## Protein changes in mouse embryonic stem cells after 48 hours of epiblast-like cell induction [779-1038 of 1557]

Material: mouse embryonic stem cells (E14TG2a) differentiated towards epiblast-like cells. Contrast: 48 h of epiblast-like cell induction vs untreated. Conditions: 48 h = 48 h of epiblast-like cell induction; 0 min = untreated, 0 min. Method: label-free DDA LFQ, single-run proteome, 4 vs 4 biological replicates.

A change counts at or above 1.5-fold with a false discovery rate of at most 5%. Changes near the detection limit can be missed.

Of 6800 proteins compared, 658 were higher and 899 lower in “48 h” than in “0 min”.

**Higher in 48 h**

| symbol | protein id | fold change |
| --- | --- | --- |
| Cyb5a | P56395 | 1.8x |
| Nudt1 | P53368 | 1.8x |
| Grk6 | O70293 | 1.8x |
| Uqcc5 | Q8C1Q6 | 1.8x |
| Lsm14b | Q8CGC4 | 1.8x |
| Hook1 | Q8BIL5 | 1.8x |
| Txlng | Q8BHN1 | 1.8x |
| Dtd1 | Q9DD18 | 1.8x |
| Slc39a10 | Q6P5F6 | 1.8x |
| Ska3 | Q8C263 | 1.8x |
| Utp25 | Q8BTT6 | 1.8x |
| Dnph1 | Q80VJ3 | 1.8x |
| Naa10 | Q9QY36 | 1.8x |
| Gsk3a | Q2NL51 | 1.8x |
| Bacc1 | Q9DCT6 | 1.8x |
| Rad54l | P70270 | 1.8x |
| Ndufaf7 | Q9CWG8 | 1.8x |
| Sall1 | Q9ER74 | 1.8x |
| Sephs1 | Q8BH69 | 1.8x |
| Tango2 | P54797 | 1.8x |
| Rmnd5a | Q80YQ8 | 1.8x |
| Slc4a7 | Q8BTY2 | 1.8x |
| Racgap1 | Q9WVM1 | 1.8x |
| Gspt1 | Q8R050 | 1.8x |
| Mta3 | Q924K8 | 1.8x |
| Riok2 | Q9CQS5 | 1.8x |
| L1td1 | Q587J6 | 1.8x |
| Hsph1 | Q61699 | 1.8x |
| Znf281 | Q99LI5 | 1.8x |
| Top2a | Q01320 | 1.8x |
| Inppl1 | Q6P549 | 1.8x |
| Pbdc1 | Q9D0B6 | 1.8x |
| Prdx6 | O08709 | 1.8x |
| Dtx3l | Q3UIR3 | 1.8x |
| Depdc7 | Q91WS7 | 1.8x |
| Larp1 | Q6ZQ58 | 1.8x |
| Mark3 | Q03141 | 1.8x |
| Stk4 | Q9JI11 | 1.8x |
| Nob1 | Q8BW10 | 1.8x |
| Pde2a | Q922S4 | 1.8x |
| Shroom3 | Q9QXN0 | 1.8x |
| Ncdn | Q9Z0E0 | 1.8x |
| Dpy30 | Q99LT0 | 1.8x |
| Mtcl1 | Q3UHU5 | 1.7x |
| Gse1 | Q3U3C9 | 1.7x |
| Ddhd2 | Q80Y98 | 1.7x |
| Med24 | Q99K74 | 1.7x |
| Gnl2 | Q99LH1 | 1.7x |
| Szrd1 | Q6NXN1 | 1.7x |
| Rrm2 | P11157 | 1.7x |
| Rangrf | Q9JIB0 | 1.7x |
| Cox5a | P12787 | 1.7x |
| Rbpms2 | Q8VC52 | 1.7x |
| Otud7b | B2RUR8 | 1.7x |
| Gart | Q64737 | 1.7x |
| Arid2 | E9Q7E2 | 1.7x |
| Cttnbp2nl | Q99LJ0 | 1.7x |
| Ccdc86 | Q9JJ89 | 1.7x |
| Dnaaf5 | B9EJR8 | 1.7x |
| Nolc1 | E9Q5C9 | 1.7x |
| Dcaf15 | Q6PFH3 | 1.7x |
| Rcbtb2 | Q99LJ7 | 1.7x |
| G2e3 | Q5RJY2 | 1.7x |
| Aldh9a1 | Q9JLJ2 | 1.7x |
| Gid4 | Q9CPY6 | 1.7x |
| Trim33 | Q99PP7 | 1.7x |
| Twf2 | Q9Z0P5 | 1.7x |
| Polr1c | P52432 | 1.7x |
| Znf326 | O88291 | 1.7x |
| Top1 | Q04750 | 1.7x |
| Sec61g | P60060 | 1.7x |
| Ube2g1 | P62254 | 1.7x |
| Vamp7 | P70280 | 1.7x |
| G6pdx | Q00612 | 1.7x |
| Coq4 | Q8BGB8 | 1.7x |
| Thada | A8C756 | 1.7x |
| Radil | Q69Z89 | 1.7x |
| Eme1 | Q8BJW7 | 1.7x |
| Riox2 | Q8CD15 | 1.7x |
| Lsg1 | Q3UM18 | 1.7x |
| Eif4g2 | G3XA17 | 1.7x |
| Ahdc1 | Q6PAL7 | 1.7x |
| Dpp9 | Q8BVG4 | 1.7x |
| Zscan10 | Q3URR7 | 1.7x |
| Dnaja1 | P63037 | 1.7x |
| Cyp51a1 | Q8K0C4 | 1.7x |
| Endog | O08600 | 1.7x |
| Otud6b | Q8K2H2 | 1.7x |
| Med14 | A2ABV5 | 1.7x |
| Gnpat | P98192 | 1.7x |
| Msmo1 | Q9CRA4 | 1.7x |
| Dtl | Q3TLR7 | 1.7x |
| Prkrip1 | Q9CWV6 | 1.7x |
| Hint1 | P70349 | 1.7x |
| Ugdh | O70475 | 1.7x |
| Xpo4 | Q9ESJ0 | 1.7x |
| Metap2 | O08663 | 1.7x |
| Kars1 | Q99MN1 | 1.7x |
| Fdps | Q920E5 | 1.7x |
| Rexo4 | Q6PAQ4 | 1.7x |
| Rbm4 | Q8C7Q4 | 1.7x |
| Nmral1 | Q8K2T1 | 1.7x |
| Carmil1 | Q6EDY6 | 1.7x |
| Ddb2 | Q99J79 | 1.7x |
| Dtx2 | Q8R3P2 | 1.7x |
| Nudt19 | P11930 | 1.7x |
| Nmd3 | Q99L48 | 1.7x |
| Kif11 | Q6P9P6 | 1.7x |
| Cbl | P22682 | 1.7x |
| Aen | Q9CZI9 | 1.7x |
| Smn1 | P97801 | 1.7x |
| Ppid | Q9CR16 | 1.7x |
| Ppp1r14b | Q62084 | 1.7x |
| Mat2a | Q3THS6 | 1.7x |
| Slc12a9 | Q99MR3 | 1.7x |
| Polr1d | P97304 | 1.6x |
| Rpl29 | P47915 | 1.6x |
| Morc2a | Q69ZX6 | 1.6x |
| Kmt2a | P55200 | 1.6x |
| Ltv1 | Q6NSQ7 | 1.6x |
| Pgrmc2 | Q80UU9 | 1.6x |
| Gmps | Q3THK7 | 1.6x |
| Lyar | Q08288 | 1.6x |
| Eef2 | P58252 | 1.6x |
| Rnf17 | Q99MV7 | 1.6x |
| Rnf14 | Q9JI90 | 1.6x |
| Flna | Q8BTM8 | 1.6x |
| Txnl4a | P83877 | 1.6x |
| Ubqln1 | Q8R317 | 1.6x |
| Usp28 | Q5I043 | 1.6x |

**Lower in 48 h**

| symbol | accession | fold change |
| --- | --- | --- |
| Usp46 | P62069 | 2.3x |
| Spg21 | Q9CQC8 | 2.3x |
| Sfxn2 | Q925N2 | 2.3x |
| Ptpn6 | P29351 | 2.3x |
| Kat6b | Q8BRB7 | 2.3x |
| Snx18 | Q91ZR2 | 2.3x |
| Mpv17 | P19258 | 2.3x |
| Idh1 | O88844 | 2.2x |
| Ctnnbip1 | Q9JJN6 | 2.2x |
| St14 | P56677 | 2.2x |
| Apmap | Q9D7N9 | 2.2x |
| Vwa5a | Q99KC8 | 2.2x |
| Tpbg | Q9Z0L0 | 2.2x |
| Ifitm2 | Q99J93 | 2.2x |
| Decr2 | Q9WV68 | 2.2x |
| Ddx59 | Q9DBN9 | 2.2x |
| Prrc1 | Q3UPH1 | 2.2x |
| Wdr91 | Q7TMQ7 | 2.2x |
| Pkn1 | P70268 | 2.2x |
| Foxm1 | O08696 | 2.2x |
| Sntb2 | Q61235 | 2.2x |
| Npepl1 | Q6NSR8 | 2.2x |
| Cbr4 | Q91VT4 | 2.2x |
| Dst | Q91ZU6 | 2.2x |
| Hsdl2 | Q2TPA8 | 2.2x |
| Kdm3a | Q6PCM1 | 2.2x |
| Pm20d1 | Q8C165 | 2.2x |
| Coasy | Q9DBL7 | 2.2x |
| Lrr1 | D3YY91 | 2.2x |
| Ftl1 | P29391 | 2.2x |
| Hebp1 | Q9R257 | 2.2x |
| Rnf181 | Q9CY62 | 2.2x |
| Nemp1 | Q6ZQE4 | 2.2x |
| Tmem256 | Q5F285 | 2.2x |
| Lgals1 | P16045 | 2.2x |
| Ccdc160 | Q3UYG1 | 2.2x |
| Cyb5r1 | Q9DB73 | 2.2x |
| Eci2 | Q9WUR2 | 2.2x |
| Tigar | Q8BZA9 | 2.2x |
| Atp2a3 | Q64518 | 2.2x |
| Parvb | Q9ES46 | 2.2x |
| Cisd3 | B1AR13 | 2.2x |
| Fdx1 | P46656 | 2.2x |
| Phaf1 | Q922R1 | 2.2x |
| Jade1 | Q6ZPI0 | 2.2x |
| Commd4 | Q9CQ02 | 2.2x |
| Otud6a | Q6IE21 | 2.2x |
| Bag3 | Q9JLV1 | 2.2x |
| Os9 | Q8K2C7 | 2.2x |
| Cpped1 | Q8BFS6 | 2.2x |
| Clgn | P52194 | 2.2x |
| Ca8 | P28651 | 2.2x |
| Gstp2 | P46425 | 2.2x |
| Ccdc88a | Q5SNZ0 | 2.2x |
| Alkbh6 | Q8K2U2 | 2.1x |
| As3mt | Q91WU5 | 2.1x |
| Pars2 | Q8CFI5 | 2.1x |
| Mcee | Q9D1I5 | 2.1x |
| Hsd17b8 | P50171 | 2.1x |
| Tm7sf3 | Q9CRG1 | 2.1x |
| Galm | Q8K157 | 2.1x |
| Msi1 | Q61474 | 2.1x |
| Tm9sf3 | Q9ET30 | 2.1x |
| Brd9 | Q3UQU0 | 2.1x |
| Galc | P54818 | 2.1x |
| Tpp1 | O89023 | 2.1x |
| Ech1 | O35459 | 2.1x |
| Gba1 | P17439 | 2.1x |
| Mydgf | Q9CPT4 | 2.1x |
| Pex1 | Q5BL07 | 2.1x |
| Cotl1 | Q9CQI6 | 2.1x |
| Ddah2 | Q99LD8 | 2.1x |
| Tmem19 | Q91W52 | 2.1x |
| Chm | Q9QXG2 | 2.1x |
| Ggh | Q9Z0L8 | 2.1x |
| Acadsb | Q9DBL1 | 2.1x |
| Hscb | Q8K3A0 | 2.1x |
| Amt | Q8CFA2 | 2.1x |
| Arid1b | E9Q4N7 | 2.1x |
| Acot9 | Q9R0X4 | 2.1x |
| Cggbp1 | Q8BHG9 | 2.1x |
| Sdhaf4 | Q8BTE0 | 2.1x |
| Etfdh | Q921G7 | 2.1x |
| Dgat1 | Q9Z2A7 | 2.1x |
| Znf48 | Q3US17 | 2.1x |
| Sccpdh | Q8R127 | 2.1x |
| Strn | O55106 | 2x |
| Bcat1 | P24288 | 2x |
| Necap2 | Q9D1J1 | 2x |
| Smug1 | Q6P5C5 | 2x |
| Rbl1 | Q64701 | 2x |
| Hspa13 | Q8BM72 | 2x |
| Ank3 | G5E8K5 | 2x |
| Tuba3a | P05214 | 2x |
| Wdr62 | Q3U3T8 | 2x |
| Prkcg | P63318 | 2x |
| Fam234a | Q8C0Z1 | 2x |
| Ndufv3 | Q3U422 | 2x |
| Fam107b | Q3TGF2 | 2x |
| Lrpap1 | P55302 | 2x |
| Grsf1 | Q8C5Q4 | 2x |
| Smarcal1 | Q8BJL0 | 2x |
| Plekhf2 | Q91WB4 | 2x |
| Epm2aip1 | Q8VEH5 | 2x |
| Slc27a1 | Q60714 | 2x |
| Plekhf1 | Q3TB82 | 2x |
| Scaper | F8VQ70 | 2x |
| Stag1 | F8WHU7 | 2x |
| Eml2 | Q7TNG5 | 2x |
| Acbd5 | Q5XG73 | 2x |
| Tpd52 | Q62393 | 2x |
| Erf | P70459 | 2x |
| Etfa | Q99LC5 | 2x |
| Znf148 | Q61624 | 2x |
| Lactb | Q9EP89 | 2x |
| Cep55 | Q8BT07 | 2x |
| Dab2ip | Q3UHC7 | 2x |
| Nt5c3b | Q3UFY7 | 2x |
| Agpat2 | Q8K3K7 | 2x |
| Flot2 | Q60634 | 2x |
| Pi4ka | E9Q3L2 | 2x |
| Eps8 | Q08509 | 2x |
| Smyd3 | Q9CWR2 | 2x |
| Prcp | Q7TMR0 | 2x |
| Etfb | Q9DCW4 | 2x |
| Capns1 | O88456 | 2x |
| Atad2 | Q8CDM1 | 2x |
| Casp8 | O89110 | 2x |
| Ergic3 | Q9CQE7 | 2x |
| Spryd4 | Q91WK1 | 2x |